== Polar metabolites in whole hearts of control mice, HILIC positive mode ==

Whole hearts were taken from control mice that served as comparators for a mouse model of hypertrophic cardiomyopathy carrying the R403Q mutation in cardiac myosin heavy chain. The mice received a saline injection as the resting condition, and each heart was excised while still beating and flash-frozen within seconds to preserve energy metabolites. Lyophilized tissue was extracted and polar metabolites were measured by hydrophilic interaction chromatography coupled to mass spectrometry.

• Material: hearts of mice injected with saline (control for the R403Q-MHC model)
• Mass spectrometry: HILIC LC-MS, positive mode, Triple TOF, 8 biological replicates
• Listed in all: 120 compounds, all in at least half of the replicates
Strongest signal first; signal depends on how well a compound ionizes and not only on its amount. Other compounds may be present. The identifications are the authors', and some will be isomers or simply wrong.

Rank,Molecule
1,CAR 2:0
2,Carnitine
3,Creatine
4,Nicotinamide
5,CAR 4:0
6,Betaine
7,Choline
8,Creatinine
9,Pantothenic acid
10,Adenosine
11,CAR 4:0;OH
12,CAR 3:0
13,Hypoxanthine
14,Pyroglutamic acid
15,IMP
16,Glutamic acid
17,CAR 16:0
18,CAR 18:1
19,Glutamine
20,CAR 6:0
21,Inosine
22,CAR 18:0
23,Citrulline
24,(3-Carboxypropyl)trimethylammonium
25,Adenine
26,CAR 5:0
27,CAR 3:0;DC
28,3-Hydroxyoleylcarnitine
29,"N6,N6,N6-Trimethyllysine"
30,Lathosterol
31,CAR 16:0;OH
32,Phosphocholine
33,Arginine
34,Glutathione disulfide
35,Cytidine
36,3'-AMP
37,5'-Methylthioadenosine
38,Trigonelline
39,CAR 14:0
40,NAD+
41,Stachydrine
42,CAR 5:0;OH
43,CAR 8:0
44,Histidine
45,CDP-choline
46,GMP
47,Phenylalanine
48,1-Methylnicotinamide
49,Dimethylarginine
50,SDMA
51,Aspartic acid
52,FAD
53,UDP-N-acetylglucosamine
54,gamma-Glutamylleucine
55,CAR 10:0
56,Adenylosuccinic acid
57,CAR 20:4
58,UMP
59,Methionine
60,Carnosine
61,Histamine
62,Acetylcholine
63,Tryptophan
64,S-Adenosylmethionine
65,1-Methylhistamine
66,pyroGlu-Val-Lys
67,AMP
68,Thiamine monophosphate
69,Thiamine
70,Methionine sulfoxide
71,N-epsilon-Methyllysine
72,CDP-ethanolamine
73,Anserine
74,1-Methyladenosine
75,S-Adenosylhomocysteine
76,Mannose 6-phosphate
77,Deoxycytidine
78,Norleucine
79,Protoporphyrin IX
80,Tyrosine
81,Xanthine
82,N1-Methyl-2-pyridone-5-carboxamide
83,N-Methylvaline
84,Trehalose
85,myo-Inositol 3-phosphate
86,Proline
87,Urocanic acid
88,Guanine
89,Acetyl-CoA
90,Fructose
91,N8-Acetylspermidine
92,Pro-Gln
93,Corticosterone
94,Succinic acid
95,8-Oxo-2'-deoxyadenosine
96,7-Methylguanine
97,Uridine
98,UDP-N-acetylgalactosamine
99,Isoleucine
100,Threonine
101,3-Methylglutarylcarnitine
102,S-Lactoylglutathione
103,Pro-Pro
104,Glucose 1-phosphate
105,Serine
106,4-Guanidinobutyric acid
107,CAR 18:2
108,Guanosine
109,Ala-Thr
110,4-Methyl-5-thiazoleethanol
111,FMN
112,2'-O-Methylcytidine
113,Galacto-N-biose
114,ADP-ribose
115,His-Gly
116,Nicotinamide riboside
117,N-Methylisoleucine
118,Riboflavin
119,His-Val
120,Taurocholic acid

Acetylcarnitine, free carnitine and creatine lead the list, fitting the heart's heavy reliance on fatty acid oxidation and the creatine phosphate shuttle; acylcarnitines of many chain lengths recur further down. Plant-derived compounds like stachydrine and trigonelline most likely come from the diet via the blood.